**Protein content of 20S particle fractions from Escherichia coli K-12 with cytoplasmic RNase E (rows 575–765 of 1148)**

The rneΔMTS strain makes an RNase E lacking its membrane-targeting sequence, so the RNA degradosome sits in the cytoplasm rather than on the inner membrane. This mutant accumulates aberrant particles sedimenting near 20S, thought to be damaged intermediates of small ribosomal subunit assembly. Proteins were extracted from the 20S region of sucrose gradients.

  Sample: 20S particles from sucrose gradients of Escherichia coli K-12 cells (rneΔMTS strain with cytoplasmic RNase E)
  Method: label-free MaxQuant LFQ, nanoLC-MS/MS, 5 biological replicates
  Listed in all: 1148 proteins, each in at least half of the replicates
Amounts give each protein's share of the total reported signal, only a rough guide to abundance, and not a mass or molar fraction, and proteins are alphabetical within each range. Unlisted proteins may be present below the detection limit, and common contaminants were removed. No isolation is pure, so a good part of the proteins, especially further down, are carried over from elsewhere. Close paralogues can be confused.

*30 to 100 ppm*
{"symbol": "accA", "protein id": "P0ABD5", "protein": "Acetyl-coenzyme A carboxylase carboxyl transferase subunit alpha", "annotated in": "cytoplasm"}
{"symbol": "acrB", "protein id": "P31224", "protein": "Multidrug efflux pump subunit AcrB", "annotated in": "cell inner membrane"}
{"symbol": "acs", "protein id": "P27550", "protein": "Acetyl-coenzyme A synthetase", "annotated in": ""}
{"symbol": "acuI", "protein id": "P26646", "protein": "Probable acrylyl-CoA reductase AcuI", "annotated in": "cytoplasm"}
{"symbol": "agp", "protein id": "P19926", "protein": "Glucose-1-phosphatase", "annotated in": "periplasm"}
{"symbol": "aidB", "protein id": "P33224", "protein": "Putative acyl-CoA dehydrogenase AidB", "annotated in": "cytoplasm"}
{"symbol": "ampH", "protein id": "P0AD70", "protein": "D-alanyl-D-alanine-carboxypeptidase/endopeptidase AmpH", "annotated in": "cell inner membrane"}
{"symbol": "aroB", "protein id": "P07639", "protein": "3-dehydroquinate synthase", "annotated in": "cytoplasm"}
{"symbol": "aroG", "protein id": "P0AB91", "protein": "Phospho-2-dehydro-3-deoxyheptonate aldolase, Phe-sensitive", "annotated in": ""}
{"symbol": "artI", "protein id": "P30859", "protein": "Putative ABC transporter arginine-binding protein 2", "annotated in": "periplasm"}
{"symbol": "artJ", "protein id": "P30860", "protein": "ABC transporter arginine-binding protein 1", "annotated in": "periplasm"}
{"symbol": "astC", "protein id": "P77581", "protein": "Succinylornithine transaminase", "annotated in": ""}
{"symbol": "atpB", "protein id": "P0AB98", "protein": "ATP synthase subunit a", "annotated in": "cell inner membrane"}
{"symbol": "barA", "protein id": "P0AEC5", "protein": "Signal transduction histidine-protein kinase BarA", "annotated in": "cell inner membrane"}
{"symbol": "betB", "protein id": "P17445", "protein": "Betaine aldehyde dehydrogenase", "annotated in": ""}
{"symbol": "bolA", "protein id": "P0ABE2", "protein": "DNA-binding transcriptional regulator BolA", "annotated in": ""}
{"symbol": "carA", "protein id": "P0A6F1", "protein": "Carbamoyl phosphate synthase small chain", "annotated in": ""}
{"symbol": "ccmE", "protein id": "P69490", "protein": "Cytochrome c-type biogenesis protein CcmE", "annotated in": "cell inner membrane"}
{"symbol": "chrR", "protein id": "P0AGE6", "protein": "Quinone reductase", "annotated in": ""}
{"symbol": "cmk", "protein id": "P0A6I0", "protein": "Cytidylate kinase", "annotated in": "cytoplasm"}
{"symbol": "cmoA", "protein id": "P76290", "protein": "Carboxy-S-adenosyl-L-methionine synthase", "annotated in": ""}
{"symbol": "cpdB", "protein id": "P08331", "protein": "2',3'-cyclic-nucleotide 2'-phosphodiesterase/3'-nucleotidase", "annotated in": "periplasm"}
{"symbol": "cpxR", "protein id": "P0AE88", "protein": "Transcriptional regulatory protein CpxR", "annotated in": "cytoplasm"}
{"symbol": "cspA", "protein id": "P0A9X9", "protein": "Cold shock protein CspA", "annotated in": "cytoplasm"}
{"symbol": "csrA", "protein id": "P69913", "protein": "Carbon storage regulator", "annotated in": "cytoplasm"}
{"symbol": "cydC", "protein id": "P23886", "protein": "Glutathione/L-cysteine transport system ATP-binding/permease protein CydC", "annotated in": "cell inner membrane"}
{"symbol": "cysB", "protein id": "P0A9F3", "protein": "HTH-type transcriptional regulator CysB", "annotated in": "cytoplasm"}
{"symbol": "dapB", "protein id": "P04036", "protein": "4-hydroxy-tetrahydrodipicolinate reductase", "annotated in": "cytoplasm"}
{"symbol": "ddlB", "protein id": "P07862", "protein": "D-alanine--D-alanine ligase B", "annotated in": "cytoplasm"}
{"symbol": "deaD", "protein id": "P0A9P6", "protein": "ATP-dependent RNA helicase DeaD", "annotated in": "cytoplasm"}
{"symbol": "deoA", "protein id": "P07650", "protein": "Thymidine phosphorylase", "annotated in": ""}
{"symbol": "dnaJ", "protein id": "P08622", "protein": "Chaperone protein DnaJ", "annotated in": "cytoplasm"}
{"symbol": "dppA", "protein id": "P23847", "protein": "Dipeptide-binding protein", "annotated in": "periplasm"}
{"symbol": "dut", "protein id": "P06968", "protein": "Deoxyuridine 5'-triphosphate nucleotidohydrolase", "annotated in": "cytoplasm"}
{"symbol": "dxr", "protein id": "P45568", "protein": "1-deoxy-D-xylulose 5-phosphate reductoisomerase", "annotated in": ""}
{"symbol": "eco", "protein id": "P23827", "protein": "Ecotin", "annotated in": "periplasm"}
{"symbol": "emtA", "protein id": "P0C960", "protein": "Endo-type membrane-bound lytic murein transglycosylase A", "annotated in": "cell outer membrane"}
{"symbol": "epmA", "protein id": "P0A8N7", "protein": "Elongation factor P--(R)-beta-lysine ligase", "annotated in": ""}
{"symbol": "eptC", "protein id": "P0CB39", "protein": "Phosphoethanolamine transferase EptC", "annotated in": "cell inner membrane"}
{"symbol": "era", "protein id": "P06616", "protein": "GTPase Era", "annotated in": "cytoplasm and cell inner membrane"}
{"symbol": "erpA", "protein id": "P0ACC3", "protein": "Iron-sulfur cluster insertion protein ErpA", "annotated in": ""}
{"symbol": "fadR", "protein id": "P0A8V6", "protein": "Fatty acid metabolism regulator protein", "annotated in": "cytoplasm"}
{"symbol": "fimA", "protein id": "P04128", "protein": "Type-1 fimbrial protein, A chain", "annotated in": "fimbrium"}
{"symbol": "folP", "protein id": "P0AC13", "protein": "Dihydropteroate synthase", "annotated in": ""}
{"symbol": "frdB", "protein id": "P0AC47", "protein": "Fumarate reductase iron-sulfur subunit", "annotated in": "cell inner membrane"}
{"symbol": "fre", "protein id": "P0AEN1", "protein": "NAD(P)H-flavin reductase", "annotated in": ""}
{"symbol": "frmB", "protein id": "P51025", "protein": "S-formylglutathione hydrolase FrmB", "annotated in": ""}
{"symbol": "fruA", "protein id": "P20966", "protein": "PTS system fructose-specific EIIB'BC component", "annotated in": "cell inner membrane"}
{"symbol": "ftsN", "protein id": "P29131", "protein": "Cell division protein FtsN", "annotated in": "cell inner membrane"}
{"symbol": "fumA", "protein id": "P0AC33", "protein": "Fumarate hydratase class I, aerobic", "annotated in": ""}
{"symbol": "gatA", "protein id": "P69828", "protein": "PTS system galactitol-specific EIIA component", "annotated in": "cytoplasm"}
{"symbol": "gatZ", "protein id": "P0C8J8", "protein": "D-tagatose-1,6-bisphosphate aldolase subunit GatZ", "annotated in": ""}
{"symbol": "gcvT", "protein id": "P27248", "protein": "Aminomethyltransferase", "annotated in": ""}
{"symbol": "glcB", "protein id": "P37330", "protein": "Malate synthase G", "annotated in": "cytoplasm"}
{"symbol": "glnB", "protein id": "P0A9Z1", "protein": "Nitrogen regulatory protein P-II 1", "annotated in": ""}
{"symbol": "glnP", "protein id": "P0AEQ6", "protein": "Glutamine transport system permease protein GlnP", "annotated in": "cell inner membrane"}
{"symbol": "glsA1", "protein id": "P77454", "protein": "Glutaminase 1", "annotated in": ""}
{"symbol": "gltB", "protein id": "P09831", "protein": "Glutamate synthase [NADPH] large chain", "annotated in": ""}
{"symbol": "gpmB", "protein id": "P0A7A2", "protein": "Probable phosphoglycerate mutase GpmB", "annotated in": ""}
{"symbol": "grxB", "protein id": "P0AC59", "protein": "Glutaredoxin 2", "annotated in": ""}
{"symbol": "gshA", "protein id": "P0A6W9", "protein": "Glutamate--cysteine ligase", "annotated in": ""}
{"symbol": "gsk", "protein id": "P0AEW6", "protein": "Guanosine-inosine kinase", "annotated in": ""}
{"symbol": "hdhA", "protein id": "P0AET8", "protein": "7alpha-hydroxysteroid dehydrogenase", "annotated in": ""}
{"symbol": "hflD", "protein id": "P25746", "protein": "High frequency lysogenization protein HflD", "annotated in": "cytoplasm and cell inner membrane"}
{"symbol": "hsdM", "protein id": "P08957", "protein": "Type I restriction enzyme EcoKI methylase subunit", "annotated in": ""}
{"symbol": "hupB", "protein id": "P0ACF4", "protein": "DNA-binding protein HU-beta", "annotated in": ""}
{"symbol": "iscA", "protein id": "P0AAC8", "protein": "Iron-binding protein IscA", "annotated in": ""}
{"symbol": "iscR", "protein id": "P0AGK8", "protein": "HTH-type transcriptional regulator IscR", "annotated in": ""}
{"symbol": "ispG", "protein id": "P62620", "protein": "4-hydroxy-3-methylbut-2-en-1-yl diphosphate synthase (flavodoxin)", "annotated in": ""}
{"symbol": "ispH", "protein id": "P62623", "protein": "4-hydroxy-3-methylbut-2-enyl diphosphate reductase", "annotated in": ""}
{"symbol": "kbp", "protein id": "P0ADE6", "protein": "Potassium binding protein Kbp", "annotated in": "cytoplasm"}
{"symbol": "kdgK", "protein id": "P37647", "protein": "2-dehydro-3-deoxygluconokinase", "annotated in": ""}
{"symbol": "kdsC", "protein id": "P0ABZ4", "protein": "3-deoxy-D-manno-octulosonate 8-phosphate phosphatase KdsC", "annotated in": ""}
{"symbol": "lpoB", "protein id": "P0AB38", "protein": "Penicillin-binding protein activator LpoB", "annotated in": "cell outer membrane"}
{"symbol": "lptC", "protein id": "P0ADV9", "protein": "Lipopolysaccharide export system protein LptC", "annotated in": "cell inner membrane"}
{"symbol": "lptD", "protein id": "P31554", "protein": "LPS-assembly protein LptD", "annotated in": "cell outer membrane"}
{"symbol": "lptG", "protein id": "P0ADC6", "protein": "Lipopolysaccharide export system permease protein LptG", "annotated in": "cell inner membrane"}
{"symbol": "lpxB", "protein id": "P10441", "protein": "Lipid-A-disaccharide synthase", "annotated in": ""}
{"symbol": "lpxC", "protein id": "P0A725", "protein": "UDP-3-O-acyl-N-acetylglucosamine deacetylase", "annotated in": ""}
{"symbol": "lpxM", "protein id": "P24205", "protein": "Lipid A biosynthesis myristoyltransferase", "annotated in": "cell inner membrane"}
{"symbol": "lsrF", "protein id": "P76143", "protein": "3-hydroxy-5-phosphonooxypentane-2,4-dione thiolase", "annotated in": "cytoplasm"}
{"symbol": "lysR", "protein id": "P03030", "protein": "Transcriptional activator protein LysR", "annotated in": "cytoplasm"}
{"symbol": "mlaB", "protein id": "P64602", "protein": "Intermembrane phospholipid transport system binding protein MlaB", "annotated in": "cytoplasm"}
{"symbol": "mltG", "protein id": "P28306", "protein": "Endolytic murein transglycosylase", "annotated in": "cell inner membrane"}
{"symbol": "mnmE", "protein id": "P25522", "protein": "tRNA modification GTPase MnmE", "annotated in": "cytoplasm"}
{"symbol": "mprA", "protein id": "P0ACR9", "protein": "Transcriptional repressor MprA", "annotated in": ""}
{"symbol": "mrp", "protein id": "P0AF08", "protein": "Iron-sulfur cluster carrier protein", "annotated in": ""}
{"symbol": "mtlA", "protein id": "P00550", "protein": "PTS system mannitol-specific EIICBA component", "annotated in": "cell inner membrane"}
{"symbol": "murD", "protein id": "P14900", "protein": "UDP-N-acetylmuramoylalanine--D-glutamate ligase", "annotated in": "cytoplasm"}
{"symbol": "nadC", "protein id": "P30011", "protein": "Nicotinate-nucleotide pyrophosphorylase [carboxylating]", "annotated in": ""}
{"symbol": "nadE", "protein id": "P18843", "protein": "NH(3)-dependent NAD(+) synthetase", "annotated in": ""}
{"symbol": "nagB", "protein id": "P0A759", "protein": "Glucosamine-6-phosphate deaminase", "annotated in": ""}
{"symbol": "nanA", "protein id": "P0A6L4", "protein": "N-acetylneuraminate lyase", "annotated in": "cytoplasm"}
{"symbol": "nemA", "protein id": "P77258", "protein": "N-ethylmaleimide reductase", "annotated in": ""}
{"symbol": "nlpI", "protein id": "P0AFB1", "protein": "Lipoprotein NlpI", "annotated in": "cell membrane"}
{"symbol": "nuoB", "protein id": "P0AFC7", "protein": "NADH-quinone oxidoreductase subunit B", "annotated in": "cell inner membrane"}
{"symbol": "ompC", "protein id": "P06996", "protein": "Outer membrane porin C", "annotated in": "cell outer membrane"}
{"symbol": "oppF", "protein id": "P77737", "protein": "Oligopeptide transport ATP-binding protein OppF", "annotated in": "cell inner membrane"}
{"symbol": "orn", "protein id": "P0A784", "protein": "Oligoribonuclease", "annotated in": "cytoplasm"}
{"symbol": "panC", "protein id": "P31663", "protein": "Pantothenate synthetase", "annotated in": "cytoplasm"}
{"symbol": "panD", "protein id": "P0A790", "protein": "Aspartate 1-decarboxylase", "annotated in": "cytoplasm"}
{"symbol": "phoP", "protein id": "P23836", "protein": "Transcriptional regulatory protein PhoP", "annotated in": "cytoplasm"}
{"symbol": "ppc", "protein id": "P00864", "protein": "Phosphoenolpyruvate carboxylase", "annotated in": ""}
{"symbol": "ppiC", "protein id": "P0A9L5", "protein": "Peptidyl-prolyl cis-trans isomerase C", "annotated in": "cytoplasm"}
{"symbol": "pqiB", "protein id": "P43671", "protein": "Intermembrane transport protein PqiB", "annotated in": "cell inner membrane"}
{"symbol": "proC", "protein id": "P0A9L8", "protein": "Pyrroline-5-carboxylate reductase", "annotated in": "cytoplasm"}
{"symbol": "pstS", "protein id": "P0AG82", "protein": "Phosphate-binding protein PstS", "annotated in": "periplasm"}
{"symbol": "pth", "protein id": "P0A7D1", "protein": "Peptidyl-tRNA hydrolase", "annotated in": "cytoplasm"}
{"symbol": "queA", "protein id": "P0A7F9", "protein": "S-adenosylmethionine:tRNA ribosyltransferase-isomerase", "annotated in": "cytoplasm"}
{"symbol": "queD", "protein id": "P65870", "protein": "6-carboxy-5,6,7,8-tetrahydropterin synthase", "annotated in": ""}
{"symbol": "queF", "protein id": "Q46920", "protein": "NADPH-dependent 7-cyano-7-deazaguanine reductase", "annotated in": "cytoplasm"}
{"symbol": "raiA", "protein id": "P0AD49", "protein": "Ribosome-associated inhibitor A", "annotated in": ""}
{"symbol": "rbsD", "protein id": "P04982", "protein": "D-ribose pyranase", "annotated in": "cytoplasm"}
{"symbol": "rbsK", "protein id": "P0A9J6", "protein": "Ribokinase", "annotated in": "cytoplasm"}
{"symbol": "rcsF", "protein id": "P69411", "protein": "Outer membrane lipoprotein RcsF", "annotated in": "cell outer membrane"}
{"symbol": "rdgB", "protein id": "P52061", "protein": "dITP/XTP pyrophosphatase", "annotated in": ""}
{"symbol": "rffG", "protein id": "P27830", "protein": "dTDP-glucose 4,6-dehydratase 2", "annotated in": ""}
{"symbol": "ribB", "protein id": "P0A7J0", "protein": "3,4-dihydroxy-2-butanone 4-phosphate synthase", "annotated in": "cell membrane"}
{"symbol": "ribC", "protein id": "P0AFU8", "protein": "Riboflavin synthase", "annotated in": ""}
{"symbol": "rlhA", "protein id": "P76104", "protein": "23S rRNA 5-hydroxycytidine C2501 synthase", "annotated in": ""}
{"symbol": "rlmH", "protein id": "P0A8I8", "protein": "Ribosomal RNA large subunit methyltransferase H", "annotated in": "cytoplasm"}
{"symbol": "rlmM", "protein id": "P0ADR6", "protein": "Ribosomal RNA large subunit methyltransferase M", "annotated in": "cytoplasm"}
{"symbol": "rna", "protein id": "P21338", "protein": "Ribonuclease I", "annotated in": "periplasm and cytoplasm"}
{"symbol": "roxA", "protein id": "P27431", "protein": "Ribosomal protein uL16 3-hydroxylase", "annotated in": ""}
{"symbol": "rraA", "protein id": "P0A8R0", "protein": "Regulator of ribonuclease activity A", "annotated in": "cytoplasm"}
{"symbol": "rsmB", "protein id": "P36929", "protein": "Ribosomal RNA small subunit methyltransferase B", "annotated in": "cytoplasm"}
{"symbol": "secG", "protein id": "P0AG99", "protein": "Protein-export membrane protein SecG", "annotated in": "cell inner membrane"}
{"symbol": "selD", "protein id": "P16456", "protein": "Selenide, water dikinase", "annotated in": ""}
{"symbol": "serC", "protein id": "P23721", "protein": "Phosphoserine aminotransferase", "annotated in": "cytoplasm"}
{"symbol": "sseA", "protein id": "P31142", "protein": "3-mercaptopyruvate sulfurtransferase", "annotated in": "cytoplasm"}
{"symbol": "stpA", "protein id": "P0ACG1", "protein": "DNA-binding protein StpA", "annotated in": "cytoplasm and nucleoid"}
{"symbol": "tamB", "protein id": "P39321", "protein": "Translocation and assembly module subunit TamB", "annotated in": "cell inner membrane"}
{"symbol": "tdk", "protein id": "P23331", "protein": "Thymidine kinase", "annotated in": "cytoplasm"}
{"symbol": "tesB", "protein id": "P0AGG2", "protein": "Acyl-CoA thioesterase 2", "annotated in": ""}
{"symbol": "tldD", "protein id": "P0AGG8", "protein": "Metalloprotease TldD", "annotated in": ""}
{"symbol": "topB", "protein id": "P14294", "protein": "DNA topoisomerase 3", "annotated in": ""}
{"symbol": "trmD", "protein id": "P0A873", "protein": "tRNA (guanine-N(1)-)-methyltransferase", "annotated in": "cytoplasm"}
{"symbol": "truA", "protein id": "P07649", "protein": "tRNA pseudouridine synthase A", "annotated in": ""}
{"symbol": "truD", "protein id": "Q57261", "protein": "tRNA pseudouridine synthase D", "annotated in": ""}
{"symbol": "ubiJ", "protein id": "P0ADP7", "protein": "Ubiquinone biosynthesis accessory factor UbiJ", "annotated in": "cytoplasm"}
{"symbol": "usg", "protein id": "P08390", "protein": "USG-1 protein", "annotated in": ""}
{"symbol": "uspA", "protein id": "P0AED0", "protein": "Universal stress protein A", "annotated in": "cytoplasm"}
{"symbol": "uspF", "protein id": "P37903", "protein": "Universal stress protein F", "annotated in": ""}
{"symbol": "uspG", "protein id": "P39177", "protein": "Universal stress protein UP12", "annotated in": ""}
{"symbol": "uvrB", "protein id": "P0A8F8", "protein": "UvrABC system protein B", "annotated in": "cytoplasm"}
{"symbol": "wecE", "protein id": "P27833", "protein": "dTDP-4-amino-4,6-dideoxygalactose transaminase", "annotated in": ""}
{"symbol": "yajC", "protein id": "P0ADZ7", "protein": "Sec translocon accessory complex subunit YajC", "annotated in": "cell inner membrane"}
{"symbol": "yajL", "protein id": "Q46948", "protein": "Protein/nucleic acid deglycase 3", "annotated in": ""}
{"symbol": "yajO", "protein id": "P77735", "protein": "1-deoxyxylulose-5-phosphate synthase YajO", "annotated in": ""}
{"symbol": "ybbO", "protein id": "P0AFP4", "protein": "Uncharacterized oxidoreductase YbbO", "annotated in": ""}
{"symbol": "ybcJ", "protein id": "P0AAS7", "protein": "Putative RNA-binding protein YbcJ", "annotated in": ""}
{"symbol": "ybdG", "protein id": "P0AAT4", "protein": "Mechanosensing system component YbdG", "annotated in": "cell inner membrane"}
{"symbol": "ybgI", "protein id": "P0AFP6", "protein": "GTP cyclohydrolase 1 type 2 homolog", "annotated in": ""}
{"symbol": "ybhA", "protein id": "P21829", "protein": "Pyridoxal phosphate phosphatase YbhA", "annotated in": ""}
{"symbol": "yceB", "protein id": "P0AB26", "protein": "Uncharacterized lipoprotein YceB", "annotated in": "cell membrane"}
{"symbol": "yciA", "protein id": "P0A8Z0", "protein": "Acyl-CoA thioester hydrolase YciA", "annotated in": ""}
{"symbol": "yciO", "protein id": "P0AFR4", "protein": "Uncharacterized protein YciO", "annotated in": ""}
{"symbol": "ydhF", "protein id": "P76187", "protein": "Oxidoreductase YdhF", "annotated in": ""}
{"symbol": "yeaD", "protein id": "P39173", "protein": "Putative glucose-6-phosphate 1-epimerase", "annotated in": ""}
{"symbol": "yebC", "protein id": "P0A8A0", "protein": "Probable transcriptional regulatory protein YebC", "annotated in": "cytoplasm"}
{"symbol": "yedD", "protein id": "P31063", "protein": "Uncharacterized lipoprotein YedD", "annotated in": "cell membrane"}
{"symbol": "yejF", "protein id": "P33916", "protein": "Uncharacterized ABC transporter ATP-binding protein YejF", "annotated in": ""}
{"symbol": "yfbU", "protein id": "P0A8W8", "protein": "UPF0304 protein YfbU", "annotated in": ""}
{"symbol": "ygdI", "protein id": "P65292", "protein": "Uncharacterized lipoprotein YgdI", "annotated in": "cell membrane"}
{"symbol": "ygfB", "protein id": "P0A8C4", "protein": "UPF0149 protein YgfB", "annotated in": ""}
{"symbol": "yggX", "protein id": "P0A8P3", "protein": "Probable Fe(2+)-trafficking protein", "annotated in": ""}
{"symbol": "yhbO", "protein id": "P45470", "protein": "Protein/nucleic acid deglycase 2", "annotated in": "cytoplasm"}
{"symbol": "yheS", "protein id": "P63389", "protein": "Probable ATP-binding protein YheS", "annotated in": ""}
{"symbol": "yibL", "protein id": "P0ADK8", "protein": "Uncharacterized protein YibL", "annotated in": "cytoplasm"}
{"symbol": "yicH", "protein id": "P31433", "protein": "AsmA family protein YicH", "annotated in": "cell inner membrane"}
{"symbol": "yjaG", "protein id": "P32680", "protein": "Uncharacterized protein YjaG", "annotated in": ""}
{"symbol": "yjbJ", "protein id": "P68206", "protein": "UPF0337 protein YjbJ", "annotated in": ""}
{"symbol": "yjdM", "protein id": "P0AFJ1", "protein": "Protein YjdM", "annotated in": ""}
{"symbol": "yjeI", "protein id": "P0AF70", "protein": "Uncharacterized protein YjeI", "annotated in": ""}
{"symbol": "ykgG", "protein id": "P77433", "protein": "Uncharacterized protein YkgG", "annotated in": ""}
{"symbol": "ynhG", "protein id": "P76193", "protein": "Probable L,D-transpeptidase YnhG", "annotated in": "periplasm"}
{"symbol": "yoaB", "protein id": "P0AEB7", "protein": "RutC family protein YoaB", "annotated in": ""}
{"symbol": "yqhD", "protein id": "Q46856", "protein": "NADPH-dependent aldehyde reductase YqhD", "annotated in": ""}
{"symbol": "ytfB", "protein id": "P39310", "protein": "Cell division protein YtfB", "annotated in": "cell inner membrane"}
{"symbol": "zntA", "protein id": "P37617", "protein": "Zinc/cadmium/lead-transporting P-type ATPase", "annotated in": "cell inner membrane"}

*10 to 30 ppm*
{"gene name": "amiA", "protein id": "P36548", "description": "N-acetylmuramoyl-L-alanine amidase AmiA", "annotated in": "periplasm"}
{"gene name": "glk", "protein id": "P0A6V8", "description": "Glucokinase", "annotated in": "cytoplasm"}
{"gene name": "ispF", "protein id": "P62617", "description": "2-C-methyl-D-erythritol 2,4-cyclodiphosphate synthase", "annotated in": ""}
{"gene name": "mog", "protein id": "P0AF03", "description": "Molybdopterin adenylyltransferase", "annotated in": ""}
{"gene name": "mtlD", "protein id": "P09424", "description": "Mannitol-1-phosphate 5-dehydrogenase", "annotated in": ""}
{"gene name": "pflA", "protein id": "P0A9N4", "description": "Pyruvate formate-lyase 1-activating enzyme", "annotated in": "cytoplasm"}
{"gene name": "rlmB", "protein id": "P63177", "description": "23S rRNA (guanosine-2'-O-)-methyltransferase RlmB", "annotated in": "cytoplasm"}
{"gene name": "tcyP", "protein id": "P77529", "description": "L-cystine transporter TcyP", "annotated in": "cell inner membrane"}
{"gene name": "ycdY", "protein id": "P75915", "description": "Chaperone protein YcdY", "annotated in": ""}
{"gene name": "yceF", "protein id": "P0A729", "description": "7-methyl-GTP pyrophosphatase", "annotated in": "cytoplasm"}
{"gene name": "zapD", "protein id": "P36680", "description": "Cell division protein ZapD", "annotated in": "cytoplasm"}